Uncharacterized protein (A0A0K8R7Q8) in Ixodes ricinus

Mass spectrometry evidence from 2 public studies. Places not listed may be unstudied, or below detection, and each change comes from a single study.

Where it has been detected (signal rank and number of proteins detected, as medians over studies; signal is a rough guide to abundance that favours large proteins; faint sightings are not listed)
- midgut  #630 of 940 (2 studies, 570 to 690)

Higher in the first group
- 4 days after detachment vs unfed — midgut of adult female Ixodes ricinus ticks — 2.6× (n=3)
- 6 days after detachment vs unfed — midgut of adult female Ixodes ricinus ticks — 2.3× (n=3)
- 11 days after detachment vs unfed — midgut of adult female Ixodes ricinus ticks — 3.1× (n=3)